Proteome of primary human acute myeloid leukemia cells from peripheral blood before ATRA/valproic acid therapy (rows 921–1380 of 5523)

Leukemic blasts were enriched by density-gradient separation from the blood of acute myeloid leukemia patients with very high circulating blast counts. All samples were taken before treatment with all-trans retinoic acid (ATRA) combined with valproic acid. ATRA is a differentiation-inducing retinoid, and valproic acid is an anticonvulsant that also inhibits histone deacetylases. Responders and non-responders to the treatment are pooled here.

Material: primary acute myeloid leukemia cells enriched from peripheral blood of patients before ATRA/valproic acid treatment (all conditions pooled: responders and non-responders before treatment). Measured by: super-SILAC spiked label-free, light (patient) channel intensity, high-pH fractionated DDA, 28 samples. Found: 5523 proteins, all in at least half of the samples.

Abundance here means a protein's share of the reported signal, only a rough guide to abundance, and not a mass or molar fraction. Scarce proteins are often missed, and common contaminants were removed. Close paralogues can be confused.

GLYR1 (Cytokine-like nuclear factor N-PAC): 0.015%; TSN (Translin): 0.015%; BLVRB (Flavin reductase (NADPH)): 0.015%; IVD (Isovaleryl-CoA dehydrogenase, mitochondrial): 0.015%; SNRPG/SNRPGP15 (Small nuclear ribonucleoprotein G): 0.014%; TPT1 (Translationally-controlled tumor protein): 0.014%; CAPRIN1 (Caprin-1): 0.014%; STMN1 (Stathmin): 0.014%; SAE1 (SUMO-activating enzyme subunit 1): 0.014%; RECQL (ATP-dependent DNA helicase Q1): 0.014%; ISOC2 (Isochorismatase domain-containing protein 2): 0.014%; SUCLG1 (Succinate--CoA ligase [ADP/GDP-forming] subunit alpha, mitochondrial): 0.014%.
UBA2 (SUMO-activating enzyme subunit 2): 0.014%; DCTN2 (Dynactin subunit 2): 0.014%; ERMP1 (Endoplasmic reticulum metallopeptidase 1): 0.014%; QARS1 (Glutamine--tRNA ligase): 0.014%; ACAA1 (3-ketoacyl-CoA thiolase, peroxisomal): 0.014%; ALDH1B1 (Aldehyde dehydrogenase X, mitochondrial): 0.014%; FAM98B (Protein FAM98B): 0.014%; MCCC2 (Methylcrotonoyl-CoA carboxylase beta chain, mitochondrial): 0.014%; TBL1XR1 (F-box-like/WD repeat-containing protein TBL1XR1): 0.014%; UQCRH (Cytochrome b-c1 complex subunit 6, mitochondrial): 0.014%; NAP1L1 (Nucleosome assembly protein 1-like 1): 0.014%; MYH14 (Myosin-14): 0.014%.
ATP5MG (ATP synthase F(0) complex subunit g, mitochondrial): 0.014%; CSNK2B (Casein kinase II subunit beta): 0.014%; COX6C (Cytochrome c oxidase subunit 6C): 0.014%; CNDP2 (Cytosolic non-specific dipeptidase): 0.014%; PRPF31 (U4/U6 small nuclear ribonucleoprotein Prp31): 0.014%; EIF3M (Eukaryotic translation initiation factor 3 subunit M): 0.014%; KCNAB2 (Voltage-gated potassium channel subunit beta-2): 0.014%; ZYX (Zyxin): 0.014%; TUBB8 (Tubulin beta-8 chain): 0.014%; INPP5D (Phosphatidylinositol 3,4,5-trisphosphate 5-phosphatase 1): 0.014%; HPRT1 (Hypoxanthine-guanine phosphoribosyltransferase): 0.014%; CORO1B (Coronin-1B): 0.014%.
UPF1 (Regulator of nonsense transcripts 1): 0.014%; CORO7 (Coronin-7): 0.014%; BST1 (ADP-ribosyl cyclase/cyclic ADP-ribose hydrolase 2): 0.014%; NDUFA10 (NADH dehydrogenase [ubiquinone] 1 alpha subcomplex subunit 10, mitochondrial): 0.014%; GLS (Glutaminase kidney isoform, mitochondrial): 0.013%; PSMC1 (26S proteasome regulatory subunit 4): 0.013%; OXCT1 (Succinyl-CoA:3-ketoacid coenzyme A transferase 1, mitochondrial): 0.013%; GLB1 (Beta-galactosidase): 0.013%; ACTR1A (Alpha-centractin): 0.013%; IGHG1 (Immunoglobulin gamma-1 heavy chain): 0.013%, found in 27 of 28; RPRD1B (Regulation of nuclear pre-mRNA domain-containing protein 1B): 0.013%; HK3 (Hexokinase-3): 0.013%.
CPSF1 (Cleavage and polyadenylation specificity factor subunit 1): 0.013%; ARHGAP45 (Rho GTPase-activating protein 45): 0.013%; PDLIM1 (PDZ and LIM domain protein 1): 0.013%; CNOT1 (CCR4-NOT transcription complex subunit 1): 0.013%; SRSF10 (Serine/arginine-rich splicing factor 10): 0.013%; PADI4 (Protein-arginine deiminase type-4): 0.013%, found in 27 of 28; PITRM1 (Presequence protease, mitochondrial): 0.013%; COPG2 (Coatomer subunit gamma-2): 0.013%; FARSB (Phenylalanine--tRNA ligase beta subunit): 0.013%; LNPEP (Leucyl-cystinyl aminopeptidase): 0.013%; UBR4 (E3 ubiquitin-protein ligase UBR4): 0.013%; FLOT2 (Flotillin-2): 0.013%.
COX7A2 (Cytochrome c oxidase subunit 7A2, mitochondrial): 0.013%; TCEA1 (Transcription elongation factor A protein 1): 0.013%; CTBP2 (C-terminal-binding protein 2): 0.013%; ARRB1 (Beta-arrestin-1): 0.013%; PFKP (ATP-dependent 6-phosphofructokinase, platelet type): 0.013%; FSCN1 (Fascin): 0.013%; NUP133 (Nuclear pore complex protein Nup133): 0.013%; CBR1 (Carbonyl reductase [NADPH] 1): 0.013%; TUBA4A (Tubulin alpha-4A chain): 0.013%; HDLBP (Vigilin): 0.013%; DHRS7 (Dehydrogenase/reductase SDR family member 7): 0.013%; RAB3D (Ras-related protein Rab-3D): 0.013%.
BAZ1B (Tyrosine-protein kinase BAZ1B): 0.013%; ALDH18A1 (Delta-1-pyrroline-5-carboxylate synthase): 0.013%; DAD1 (Dolichyl-diphosphooligosaccharide--protein glycosyltransferase subunit DAD1): 0.013%; CCDC47 (PAT complex subunit CCDC47): 0.013%; MAPK14 (Mitogen-activated protein kinase 14): 0.013%; PGLS (6-phosphogluconolactonase): 0.013%; SLC25A1 (Tricarboxylate transport protein, mitochondrial): 0.013%; OLA1 (Obg-like ATPase 1): 0.013%; PSMD14 (26S proteasome non-ATPase regulatory subunit 14): 0.013%; SLC2A3/SLC2A14 (Solute carrier family 2, facilitated glucose transporter member 3): 0.013%; SP140L (Nuclear body protein SP140-like protein): 0.013%; TFRC (Transferrin receptor protein 1): 0.012%.
RPL37A (Large ribosomal subunit protein eL43): 0.012%; NUP98 (Nuclear pore complex protein Nup98-Nup96): 0.012%; STAG2 (Cohesin subunit SA-2): 0.012%; CES1 (Liver carboxylesterase 1): 0.012%; SYMPK (Symplekin): 0.012%; NARS1 (Asparagine--tRNA ligase, cytoplasmic): 0.012%; PDCD11 (Protein RRP5 homolog): 0.012%; THOC2 (THO complex subunit 2): 0.012%; DCPS (m7GpppX diphosphatase): 0.012%; FARSA (Phenylalanine--tRNA ligase alpha subunit): 0.012%; UFL1 (E3 UFM1-protein ligase 1): 0.012%; VPS29 (Vacuolar protein sorting-associated protein 29): 0.012%.
TCOF1 (Treacle protein): 0.012%; PRKAR1A (cAMP-dependent protein kinase type I-alpha regulatory subunit): 0.012%; EIF4H (Eukaryotic translation initiation factor 4H): 0.012%; TTLL12 (Tubulin--tyrosine ligase-like protein 12): 0.012%; AP2M1 (AP-2 complex subunit mu): 0.012%; IGF2BP2 (Insulin-like growth factor 2 mRNA-binding protein 2): 0.012%; NACA (Nascent polypeptide-associated complex subunit alpha): 0.012%; IGF2R (Cation-independent mannose-6-phosphate receptor): 0.012%; PSMD13 (26S proteasome non-ATPase regulatory subunit 13): 0.012%; CLC (Galectin-10): 0.012%, found in 21 of 28; CAPN2 (Calpain-2 catalytic subunit): 0.012%; CSTF3 (Cleavage stimulation factor subunit 3): 0.012%.
NUP62 (Nuclear pore glycoprotein p62): 0.012%; NAP1L4 (Nucleosome assembly protein 1-like 4): 0.012%; UBE2D3/UBE2D2 (Ubiquitin-conjugating enzyme E2 D3): 0.012%; HIBADH (3-hydroxyisobutyrate dehydrogenase, mitochondrial): 0.012%; SRPRB (Signal recognition particle receptor subunit beta): 0.012%; DPF2 (Zinc finger protein ubi-d4): 0.012%; TPP2 (Tripeptidyl-peptidase 2): 0.012%; RANGAP1 (Ran GTPase-activating protein 1): 0.012%; SLC25A20 (Mitochondrial carnitine/acylcarnitine carrier protein): 0.012%; MSH2 (DNA mismatch repair protein Msh2): 0.012%; PRP4K (Serine/threonine-protein kinase PRP4 homolog): 0.012%; SON (Protein SON): 0.012%.
PPBP (Platelet basic protein): 0.012%; EIF2S2 (Eukaryotic translation initiation factor 2 subunit 2): 0.012%; RAB32 (Ras-related protein Rab-32): 0.012%; H1-4 (Histone H1.4): 0.012%; PSMD7 (26S proteasome non-ATPase regulatory subunit 7): 0.012%; UBE2I (SUMO-conjugating enzyme UBC9): 0.012%; DARS2 (Aspartate--tRNA ligase, mitochondrial): 0.012%; COLGALT1 (Procollagen galactosyltransferase 1): 0.012%; HTATSF1 (17S U2 SnRNP complex component HTATSF1): 0.012%; ERGIC1 (Endoplasmic reticulum-Golgi intermediate compartment protein 1): 0.012%; LSM3 (U6 snRNA-associated Sm-like protein LSm3): 0.012%; SCFD1 (Sec1 family domain-containing protein 1): 0.012%.
TST (Thiosulfate sulfurtransferase): 0.012%; MAP2K1 (Dual specificity mitogen-activated protein kinase kinase 1): 0.012%; SAMM50 (Sorting and assembly machinery component 50 homolog): 0.012%; EIF4E (Eukaryotic translation initiation factor 4E): 0.012%; HSDL2 (Hydroxysteroid dehydrogenase-like protein 2): 0.012%; GBE1 (1,4-alpha-glucan-branching enzyme): 0.012%; GLIPR2 (Golgi-associated plant pathogenesis-related protein 1): 0.012%; SART1 (U4/U6.U5 tri-snRNP-associated protein 1): 0.012%; ATP5F1D (ATP synthase F(1) complex subunit delta, mitochondrial): 0.012%; FAU (Ubiquitin-like FUBI-ribosomal protein eS30 fusion protein): 0.012%; CIRBP (Cold-inducible RNA-binding protein): 0.012%; TARS1 (Threonine--tRNA ligase 1, cytoplasmic): 0.012%.
TRIM25 (E3 ubiquitin/ISG15 ligase TRIM25): 0.012%; TOMM22 (Mitochondrial import receptor subunit TOM22 homolog): 0.012%; TBL3 (Transducin beta-like protein 3): 0.012%; SUPT5H (Transcription elongation factor SPT5): 0.012%; COPZ1 (Coatomer subunit zeta-1): 0.012%; GARS1 (Glycine--tRNA ligase): 0.012%; PSMB3 (Proteasome subunit beta type-3): 0.012%; MPST (3-mercaptopyruvate sulfurtransferase): 0.012%; USP39 (Ubiquitin carboxyl-terminal hydrolase 39): 0.012%; IGKC (Immunoglobulin kappa constant): 0.012%; SMARCC1 (SWI/SNF complex subunit SMARCC1): 0.012%; ABCE1 (ATP-binding cassette sub-family E member 1): 0.012%.
PPIF (Peptidyl-prolyl cis-trans isomerase F, mitochondrial): 0.011%; PAFAH1B2 (Platelet-activating factor acetylhydrolase IB subunit alpha2): 0.011%; GAR1 (H/ACA ribonucleoprotein complex subunit 1): 0.011%; OTUB1 (Ubiquitin thioesterase OTUB1): 0.011%; SEC31A (Protein transport protein Sec31A): 0.011%; DDX6 (Probable ATP-dependent RNA helicase DDX6): 0.011%; BANF1 (Barrier-to-autointegration factor): 0.011%; IK (Protein Red): 0.011%; ARHGAP4 (Rho GTPase-activating protein 4): 0.011%; RBM8A (RNA-binding protein 8A): 0.011%; RAB8A (Ras-related protein Rab-8A): 0.011%; FNBP1 (Formin-binding protein 1): 0.011%.
TMED9 (Transmembrane emp24 domain-containing protein 9): 0.011%; BSG (Basigin): 0.011%; YARS1 (Tyrosine--tRNA ligase, cytoplasmic): 0.011%; CYB5B (Cytochrome b5 type B): 0.011%; AP1B1 (AP-1 complex subunit beta-1): 0.011%; PHGDH (D-3-phosphoglycerate dehydrogenase): 0.011%; DNAJB11 (DnaJ homolog subfamily B member 11): 0.011%; HDHD5 (Haloacid dehalogenase-like hydrolase domain-containing 5): 0.011%; AP1G1 (AP-1 complex subunit gamma-1): 0.011%; ALDH5A1 (Succinate-semialdehyde dehydrogenase, mitochondrial): 0.011%; STX7 (Syntaxin-7): 0.011%; UBE2L3 (Ubiquitin-conjugating enzyme E2 L3): 0.011%.
ITPR2 (Inositol 1,4,5-trisphosphate-gated calcium channel ITPR2): 0.011%; GRB2 (Growth factor receptor-bound protein 2): 0.011%; FCN1 (Ficolin-1): 0.011%, found in 24 of 28; DCXR (L-xylulose reductase): 0.011%; DNAJA1 (DnaJ homolog subfamily A member 1): 0.011%; ADD1 (Alpha-adducin): 0.011%; MARS1 (Methionine--tRNA ligase, cytoplasmic): 0.011%; ZC3H4 (Zinc finger CCCH domain-containing protein 4): 0.011%; THOC6 (THO complex subunit 6): 0.011%; TM9SF2 (Transmembrane 9 superfamily member 2): 0.011%; OSTC (Oligosaccharyltransferase complex subunit OSTC): 0.011%; DCTN1 (Dynactin subunit 1): 0.011%.
PGM1 (Phosphoglucomutase-1): 0.011%; S100A10 (Protein S100-A10): 0.011%; GET3 (ATPase GET3): 0.011%; RO60 (RNA-binding protein RO60): 0.011%; FIP1L1 (Pre-mRNA 3'-end-processing factor FIP1): 0.011%; USP14 (Ubiquitin carboxyl-terminal hydrolase 14): 0.011%; TECR (Very-long-chain enoyl-CoA reductase): 0.011%; ARID1A (AT-rich interactive domain-containing protein 1A): 0.011%; PSMD5 (26S proteasome non-ATPase regulatory subunit 5): 0.011%; SEC23A (Protein transport protein Sec23A): 0.011%; PSMD4 (26S proteasome non-ATPase regulatory subunit 4): 0.011%; SRRM1 (Serine/arginine repetitive matrix protein 1): 0.011%.
VPS11 (Vacuolar protein sorting-associated protein 11 homolog): 0.011%; GRK2 (Beta-adrenergic receptor kinase 1): 0.011%; EIF6 (Eukaryotic translation initiation factor 6): 0.011%; CKAP5 (Cytoskeleton-associated protein 5): 0.011%; USO1 (General vesicular transport factor p115): 0.011%; CPOX (Oxygen-dependent coproporphyrinogen-III oxidase, mitochondrial): 0.011%; MRE11 (Double-strand break repair protein MRE11): 0.011%; H1-3 (Histone H1.3): 0.011%, found in 27 of 28; ARHGEF1 (Rho guanine nucleotide exchange factor 1): 0.011%; LPCAT2 (Lysophosphatidylcholine acyltransferase 2): 0.011%; SEPHS1 (Selenide, water dikinase 1): 0.011%; FAM120A (Constitutive coactivator of PPAR-gamma-like protein 1): 0.011%.
SYK (Tyrosine-protein kinase SYK): 0.011%; TYMP (Thymidine phosphorylase): 0.011%; SF3A2 (Splicing factor 3A subunit 2): 0.011%; MCCC1 (Methylcrotonoyl-CoA carboxylase subunit alpha, mitochondrial): 0.011%; PTBP3 (Polypyrimidine tract-binding protein 3): 0.011%; TMED2 (Transmembrane emp24 domain-containing protein 2): 0.011%; NDUFA5 (NADH dehydrogenase [ubiquinone] 1 alpha subcomplex subunit 5): 0.011%; BTF3 (Transcription factor BTF3): 0.011%; HAT1 (Histone acetyltransferase type B catalytic subunit): 0.011%; MRPL12 (Large ribosomal subunit protein bL12m): 0.01%; TAPBP (Tapasin): 0.01%; STAM (Signal transducing adapter molecule 1): 0.01%.
PRPF3 (U4/U6 small nuclear ribonucleoprotein Prp3): 0.01%; FAH (Fumarylacetoacetase): 0.01%; SYNE1 (Nesprin-1): 0.01%; ACAT2 (Acetyl-CoA acetyltransferase, cytosolic): 0.01%; RPA2 (Replication protein A 32 kDa subunit): 0.01%; NAPRT (Nicotinate phosphoribosyltransferase): 0.01%; VRK1 (Serine/threonine-protein kinase VRK1): 0.01%; TMOD3 (Tropomodulin-3): 0.01%; FDPS (Farnesyl pyrophosphate synthase): 0.01%; LUC7L3 (Luc7-like protein 3): 0.01%; SKIC8 (Superkiller complex protein 8): 0.01%; EIF5 (Eukaryotic translation initiation factor 5): 0.01%.
CPSF2 (Cleavage and polyadenylation specificity factor subunit 2): 0.01%; NDUFA8 (NADH dehydrogenase [ubiquinone] 1 alpha subcomplex subunit 8): 0.01%; PRPF4 (U4/U6 small nuclear ribonucleoprotein Prp4): 0.01%; NUP107 (Nuclear pore complex protein Nup107): 0.01%; PPM1G (Protein phosphatase 1G): 0.01%; DYNC1I2 (Cytoplasmic dynein 1 intermediate chain 2): 0.01%; IDH3B (Isocitrate dehydrogenase [NAD] subunit beta, mitochondrial): 0.01%; RRP12 (RRP12-like protein): 0.01%; ICAM3 (Intercellular adhesion molecule 3): 0.01%; NDUFB10 (NADH dehydrogenase [ubiquinone] 1 beta subcomplex subunit 10): 0.01%; HEATR1 (HEAT repeat-containing protein 1): 0.01%; RBM10 (RNA-binding protein 10): 0.01%.
PRPS1 (Ribose-phosphate pyrophosphokinase 1): 0.01%; POLDIP3 (Polymerase delta-interacting protein 3): 0.01%; RCN1 (Reticulocalbin-1): 0.01%; SRPRA (Signal recognition particle receptor subunit alpha): 0.01%; DNAJC9 (DnaJ homolog subfamily C member 9): 0.01%; AFG3L2 (Mitochondrial inner membrane m-AAA protease component AFG3L2): 0.01%; BCAT2 (Branched-chain-amino-acid aminotransferase, mitochondrial): 0.01%; TXNL1 (Thioredoxin-like protein 1): 0.01%; TAP1 (Antigen peptide transporter 1): 0.01%; MAPK1 (Mitogen-activated protein kinase 1): 0.01%; BDH1 (D-beta-hydroxybutyrate dehydrogenase, mitochondrial): 0.01%; EDC4 (Enhancer of mRNA-decapping protein 4): 0.01%.
NOP2 (28S rRNA (cytosine(4447)-C(5))-methyltransferase): 0.01%; DNMT1 (DNA (cytosine-5)-methyltransferase 1): 0.01%; PSMD12 (26S proteasome non-ATPase regulatory subunit 12): 0.01%; ATP5ME (ATP synthase F(0) complex subunit e, mitochondrial): 0.01%; PPP1CB (Serine/threonine-protein phosphatase PP1-beta catalytic subunit): 0.01%; LYPLA1 (Acyl-protein thioesterase 1): 0.01%; SFXN1 (Sideroflexin-1): 0.01%; PFAS (Phosphoribosylformylglycinamidine synthase): 0.01%; LRRFIP1 (Leucine-rich repeat flightless-interacting protein 1): 0.01%; SAR1A (Small COPII coat GTPase SAR1A): 0.0099%; SCAF4 (SR-related and CTD-associated factor 4): 0.0099%; ADA2 (Adenosine deaminase 2): 0.0099%.
TOMM40 (Mitochondrial import receptor subunit TOM40 homolog): 0.0099%; ARHGEF6 (Rho guanine nucleotide exchange factor 6): 0.0099%; CSK (Tyrosine-protein kinase CSK): 0.0098%; HDAC2 (Histone deacetylase 2): 0.0098%; NDUFB9 (NADH dehydrogenase [ubiquinone] 1 beta subcomplex subunit 9): 0.0098%; GLOD4 (Glyoxalase domain-containing protein 4): 0.0098%; MESD (LRP chaperone MESD): 0.0098%; RPS29 (Small ribosomal subunit protein uS14): 0.0098%; TCIRG1 (V-type proton ATPase 116 kDa subunit a 3): 0.0098%; CSTF1 (Cleavage stimulation factor subunit 1): 0.0097%; EIF4A2 (Eukaryotic initiation factor 4A-II): 0.0097%; BCAS2 (Pre-mRNA-splicing factor SPF27): 0.0097%.
PCK2 (Phosphoenolpyruvate carboxykinase [GTP], mitochondrial): 0.0097%; NIPSNAP2 (Protein NipSnap homolog 2): 0.0097%; CPSF3 (Cleavage and polyadenylation specificity factor subunit 3): 0.0097%; RPL36A (Large ribosomal subunit protein eL42): 0.0097%; SLC3A2 (Amino acid transporter heavy chain SLC3A2): 0.0097%; PRSS57 (Serine protease 57): 0.0097%; LIG3 (DNA ligase 3): 0.0097%; PLRG1 (Pleiotropic regulator 1): 0.0097%; MBNL1 (Muscleblind-like protein 1): 0.0096%; HMOX2 (Heme oxygenase 2): 0.0096%; MAT2B (Methionine adenosyltransferase 2 subunit beta): 0.0096%; YLPM1 (YLP motif-containing protein 1): 0.0096%.
PMPCA (Mitochondrial-processing peptidase subunit alpha): 0.0096%; TBC1D15 (TBC1 domain family member 15): 0.0095%; PSMD6 (26S proteasome non-ATPase regulatory subunit 6): 0.0095%; SEC24C (Protein transport protein Sec24C): 0.0095%; IDH3G (Isocitrate dehydrogenase [NAD] subunit gamma, mitochondrial): 0.0095%; PREP (Prolyl endopeptidase): 0.0095%; DDRGK1 (DDRGK domain-containing protein 1): 0.0095%; ACSL3 (Fatty acid CoA ligase Acsl3): 0.0095%; EBP (3-beta-hydroxysteroid-Delta(8),Delta(7)-isomerase): 0.0095%; PCYOX1 (Prenylcysteine oxidase 1): 0.0095%; POR (NADPH--cytochrome P450 reductase): 0.0095%; CPSF7 (Cleavage and polyadenylation specificity factor subunit 7): 0.0095%.
NUDC (Nuclear migration protein nudC): 0.0094%; ZNF207 (BUB3-interacting and GLEBS motif-containing protein ZNF207): 0.0094%; SPCS2 (Signal peptidase complex subunit 2): 0.0094%; SRP54 (Signal recognition particle subunit SRP54): 0.0094%; CSTF2T (Cleavage stimulation factor subunit 2 tau variant): 0.0094%; XPNPEP1 (Xaa-Pro aminopeptidase 1): 0.0094%; ATP6V0D1 (V-type proton ATPase subunit d 1): 0.0093%; APEH (Acylamino-acid-releasing enzyme): 0.0093%; ATP13A1 (Endoplasmic reticulum transmembrane helix translocase): 0.0093%; TRIM4 (E3 ubiquitin-protein ligase TRIM4): 0.0093%; HMGCL (Hydroxymethylglutaryl-CoA lyase, mitochondrial): 0.0093%; FLOT1 (Flotillin-1): 0.0093%.
GCDH (Glutaryl-CoA dehydrogenase, mitochondrial): 0.0093%; CD74 (HLA class II histocompatibility antigen gamma chain): 0.0093%; NUCB1 (Nucleobindin-1): 0.0093%; MT-ATP6 (ATP synthase F(0) complex subunit a): 0.0093%; EMC1 (ER membrane protein complex subunit 1): 0.0093%; MICOS13 (MICOS complex subunit MIC13): 0.0092%; DIABLO (Diablo IAP-binding mitochondrial protein): 0.0092%; NDUFS8 (NADH dehydrogenase [ubiquinone] iron-sulfur protein 8, mitochondrial): 0.0092%; THOC5 (THO complex subunit 5): 0.0092%; SEC11A (Signal peptidase complex catalytic subunit SEC11A): 0.0092%; NUP50 (Nuclear pore complex protein Nup50): 0.0092%; STRAP (Serine-threonine kinase receptor-associated protein): 0.0092%.
STAT1 (Signal transducer and activator of transcription 1-alpha/beta): 0.0092%; RPL29 (Large ribosomal subunit protein eL29): 0.0092%; NAGA (Alpha-N-acetylgalactosaminidase): 0.0092%; TUBA1A (Tubulin alpha-1A chain): 0.0092%; EIF3K (Eukaryotic translation initiation factor 3 subunit K): 0.0091%; CAST (Calpastatin): 0.0091%; ALDH16A1 (Aldehyde dehydrogenase family 16 member A1): 0.0091%; SF3B4 (Splicing factor 3B subunit 4): 0.0091%; EIF4G2 (Eukaryotic translation initiation factor 4 gamma 2): 0.0091%; EIF5B (Eukaryotic translation initiation factor 5B): 0.0091%; KIF5B (Kinesin-1 heavy chain): 0.0091%; TUBB6 (Tubulin beta-6 chain): 0.0091%.
ADSL (Adenylosuccinate lyase): 0.009%; TMCO1 (Calcium load-activated calcium channel): 0.009%; VAMP8 (Vesicle-associated membrane protein 8): 0.009%; SF3B6 (Splicing factor 3B subunit 6): 0.009%; CCDC22 (Coiled-coil domain-containing protein 22): 0.009%; FMNL1 (Formin-like protein 1): 0.009%; TP53BP1 (TP53-binding protein 1): 0.009%; PBXIP1 (Pre-B-cell leukemia transcription factor-interacting protein 1): 0.009%; TMSB10 (Thymosin beta-10): 0.009%; ACADS (Short-chain specific acyl-CoA dehydrogenase, mitochondrial): 0.009%; HMGA1 (High mobility group protein HMG-I/HMG-Y): 0.009%; LASP1 (LIM and SH3 domain protein 1): 0.009%.
PRKAR2A (cAMP-dependent protein kinase type II-alpha regulatory subunit): 0.009%; AHSA1 (Activator of 90 kDa heat shock protein ATPase homolog 1): 0.0089%; SH3BGRL (Adapter SH3BGRL): 0.0089%; WDR43 (WD repeat-containing protein 43): 0.0089%; FGG (Fibrinogen gamma chain): 0.0089%; USP9X (Ubiquitin carboxyl-terminal hydrolase 9X): 0.0089%; BZW1 (eIF5-mimic protein 2): 0.0089%; LGALS3BP (Galectin-3-binding protein): 0.0089%, found in 26 of 28; NCOA5 (Nuclear receptor coactivator 5): 0.0089%; XPO7 (Exportin-7): 0.0089%; ACAD9 (Complex I assembly factor ACAD9, mitochondrial): 0.0089%; GNAI3 (Guanine nucleotide-binding protein G(i) subunit alpha-3): 0.0088%.
BRIX1 (Ribosome biogenesis protein BRX1 homolog): 0.0088%; AP2A2 (AP-2 complex subunit alpha-2): 0.0088%; IPO7 (Importin-7): 0.0088%; ATP1B3 (Sodium/potassium-transporting ATPase subunit beta-3): 0.0088%; UBAP2L (Ubiquitin-associated protein 2-like): 0.0088%; CNPY2 (Protein canopy homolog 2): 0.0088%; FTSJ3 (pre-rRNA 2'-O-ribose RNA methyltransferase FTSJ3): 0.0088%; PMPCB (Mitochondrial-processing peptidase subunit beta): 0.0087%; KPNA6 (Importin subunit alpha-7): 0.0087%; SKP1 (S-phase kinase-associated protein 1): 0.0087%; HIBCH (3-hydroxyisobutyryl-CoA hydrolase, mitochondrial): 0.0087%; PSMB9 (Proteasome subunit beta type-9): 0.0087%.
ACOT2 (Acyl-coenzyme A thioesterase 2, mitochondrial): 0.0087%; ASPH (Aspartyl/asparaginyl beta-hydroxylase): 0.0087%; NUP88 (Nuclear pore complex protein Nup88): 0.0086%; RALB (Ras-related protein Ral-B): 0.0086%; AKR7A2 (Aflatoxin B1 aldehyde reductase member 2): 0.0086%; HSP90AB2P (Putative heat shock protein HSP 90-beta 2): 0.0086%; HSPB1 (Heat shock protein beta-1): 0.0086%; ACSS1 (Acetyl-coenzyme A synthetase 2-like, mitochondrial): 0.0086%; FGB (Fibrinogen beta chain): 0.0086%, found in 27 of 28; OSTF1 (Osteoclast-stimulating factor 1): 0.0086%; PES1 (Pescadillo homolog): 0.0086%; AP3D1 (AP-3 complex subunit delta-1): 0.0086%.
ETF1 (Eukaryotic peptide chain release factor subunit 1): 0.0085%; ACSF3 (Malonate--CoA ligase ACSF3, mitochondrial): 0.0085%; NCF1/NCF1B (Neutrophil cytosol factor 1): 0.0085%; SIN3A (Paired amphipathic helix protein Sin3a): 0.0085%; EFHD2 (EF-hand domain-containing protein D2): 0.0085%; RSU1 (Ras suppressor protein 1): 0.0085%; SPTA1 (Spectrin alpha chain, erythrocytic 1): 0.0085%, found in 20 of 28; NDRG1 (Protein NDRG1): 0.0085%; RRP9 (U3 small nucleolar RNA-interacting protein 2): 0.0085%; COPS4 (COP9 signalosome complex subunit 4): 0.0085%; BASP1 (Brain acid soluble protein 1): 0.0085%; ARL8A (ADP-ribosylation factor-like protein 8A): 0.0084%.
WDR5 (WD repeat-containing protein 5): 0.0084%; TIMM44 (Mitochondrial import inner membrane translocase subunit TIM44): 0.0084%; FKBP15 (FK506-binding protein 15): 0.0084%; RBM17 (Splicing factor 45): 0.0084%; MANF (Mesencephalic astrocyte-derived neurotrophic factor): 0.0084%; SNRPB2 (U2 small nuclear ribonucleoprotein B''): 0.0084%; IRF2BP2 (Interferon regulatory factor 2-binding protein 2): 0.0084%; EIF1 (Eukaryotic translation initiation factor 1): 0.0084%; PBRM1 (Protein polybromo-1): 0.0083%; LRRC47 (Leucine-rich repeat-containing protein 47): 0.0083%; TM9SF3 (Transmembrane 9 superfamily member 3): 0.0083%; NUP214 (Nuclear pore complex protein Nup214): 0.0083%.
SEH1L (Nucleoporin SEH1): 0.0083%; FECH (Ferrochelatase, mitochondrial): 0.0082%; SRSF11 (Serine/arginine-rich splicing factor 11): 0.0082%; PRRC2A (Protein PRRC2A): 0.0082%; LAMTOR3 (Ragulator complex protein LAMTOR3): 0.0082%; CLPP (ATP-dependent Clp protease proteolytic subunit, mitochondrial): 0.0082%; NXF1 (Nuclear RNA export factor 1): 0.0082%; STK4 (Serine/threonine-protein kinase 4): 0.0082%; CUTA (Protein CutA): 0.0082%; MICAL1 ([F-actin]-monooxygenase MICAL1): 0.0082%; FKBP1A (Peptidyl-prolyl cis-trans isomerase FKBP1A): 0.0082%; TICAM2/TMED7 (TIR domain-containing adapter molecule 2): 0.0082%.
MYDGF (Myeloid-derived growth factor): 0.0081%; TPD52L2 (Tumor protein D54): 0.0081%; CLINT1 (Clathrin interactor 1): 0.0081%; DYNLL2 (Dynein light chain 2, cytoplasmic): 0.0081%; SNRPC (U1 small nuclear ribonucleoprotein C): 0.0081%; ALDH4A1 (Delta-1-pyrroline-5-carboxylate dehydrogenase, mitochondrial): 0.0081%; SF3B5 (Splicing factor 3B subunit 5): 0.0081%; LGALS9 (Galectin-9): 0.0081%; NUP153 (Nuclear pore complex protein Nup153): 0.0081%; SARS2 (Serine--tRNA ligase, mitochondrial): 0.0081%; PSMB4 (Proteasome subunit beta type-4): 0.0081%; RAE1 (mRNA export factor RAE1): 0.008%.
SCAMP2 (Secretory carrier-associated membrane protein 2): 0.008%; TSFM (Elongation factor Ts, mitochondrial): 0.008%; SAFB2 (Scaffold attachment factor B2): 0.008%; OCIAD1 (OCIA domain-containing protein 1): 0.008%; ABCF1 (ATP-binding cassette sub-family F member 1): 0.008%; SARS1 (Serine--tRNA ligase, cytoplasmic): 0.008%; VPS26A (Vacuolar protein sorting-associated protein 26A): 0.008%; SRSF5 (Serine/arginine-rich splicing factor 5): 0.0079%; PSMB7 (Proteasome subunit beta type-7): 0.0079%; RBM4 (RNA-binding protein 4): 0.0079%; RPL32 (Large ribosomal subunit protein eL32): 0.0079%; SMC2 (Structural maintenance of chromosomes protein 2): 0.0079%.
GRPEL1 (GrpE protein homolog 1, mitochondrial): 0.0079%; DRG1 (Developmentally-regulated GTP-binding protein 1): 0.0079%; ALAD (Delta-aminolevulinic acid dehydratase): 0.0079%; AP3B1 (AP-3 complex subunit beta-1): 0.0079%.